**Arabidopsis thaliana Adenine phosphoribosyltransferase 1, chloroplastic (APT1)**

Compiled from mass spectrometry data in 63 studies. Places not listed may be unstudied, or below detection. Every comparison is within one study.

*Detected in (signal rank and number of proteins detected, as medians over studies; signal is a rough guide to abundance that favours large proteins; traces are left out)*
root — rank 400 of 4800 (7 studies, 78 to 1500)
leaf epidermis — rank 480 of 3700 (1 study)
leaf epidermis (Arabidopsis thaliana with Fusarium graminearum) — rank 480 of 3600 (1 study)
cultured cells — rank 550 of 3500 (3 studies, 380 to 1900)
rosette — rank 480 of 2500 (5 studies, 330 to 730)
shoot — rank 650 of 4400 (5 studies, 120 to 1200)
whole plant — rank 700 of 4600 (5 studies, 500 to 1700)
seedling — rank 690 of 3800 (18 studies, middle half 560 to 1200)
seedling (Arabidopsis thaliana with Actinacidiphila cocklensis) — rank 560 of 2400 (1 study)
seedling (Arabidopsis thaliana with Actinacidiphila bryophytorum) — rank 560 of 2400 (1 study)
leaf — rank 720 of 2600 (14 studies, middle half 520 to 1100)
seed — rank 1300 of 7800 (1 study)
cell suspension culture — rank 1200 of 4800 (1 study)
dry seed — rank 1400 of 2800 (1 study)

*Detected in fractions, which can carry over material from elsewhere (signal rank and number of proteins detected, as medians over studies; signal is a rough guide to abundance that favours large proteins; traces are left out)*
cell suspension culture, soluble fraction — rank 470 of 6000 (1 study)
hypocotyl, cytosol — rank 370 of 2900 (1 study)
leaf, ammonium sulfate fraction — rank 350 of 1300 (1 study)
seed, monosomes — rank 1300 of 6300 (1 study)
seed, polysomes — rank 1300 of 6400 (1 study)

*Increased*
rosette leaves of hydroponically grown Arabidopsis thaliana Col-0 plants | iron deficiency vs control | 2× (n=4)
rosette leaves of hydroponically grown Arabidopsis thaliana Col-0 plants | simultaneous copper and iron deficiency vs control | 1.9× (n=4)
leaves of hydroponically grown Arabidopsis thaliana Col-0 wild-type plants | cold (5 °C, 7 days) at low light vs 20 °C at standard light, both with dexamethasone | 2.8×
leaves of 28-day-old Arabidopsis thaliana plants | pNHP2 line vs wild type | 1.5× (n=3)
seedlings of Arabidopsis thaliana Col-0 | 150 mM NaCl for 2 days vs untreated, in Col-0 | 4.2× (n=3)

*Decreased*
Arabidopsis thaliana suspension cell cultures | phosphate vs phosphate-starved | 1.9× (n=4)
Arabidopsis thaliana suspension cell cultures | phosphite vs phosphate-starved | 2× (n=4)
leaves of 5-week-old Arabidopsis thaliana Col-0 plants | 8 h high light vs normal light | 1.9× (n=4)
whole seedlings of Arabidopsis thaliana Col-0 grown 3 days in the dark | 72 h white light vs 0 h (etiolated) | 1.7× (n=3)
whole seedlings of Arabidopsis thaliana Col-0 grown 3 days in the dark | 96 h white light vs 0 h (etiolated) | 1.7× (n=3)

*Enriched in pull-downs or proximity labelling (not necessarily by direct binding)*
anti-GFP pull-downs from Arabidopsis thaliana seedlings | GFP-FREE1 pull-down vs GFP alone | quantified only in GFP-FREE1 (n=3)
anti-GFP pull-downs from three-week-old Arabidopsis thaliana plants | SWP73B-YFP pull-down vs YFP-only control | 5.6× (n=6)
anti-GFP pull-downs from three-week-old Arabidopsis thaliana plants | SWP73A-YFP pull-down vs YFP-only control | 4× (n=6)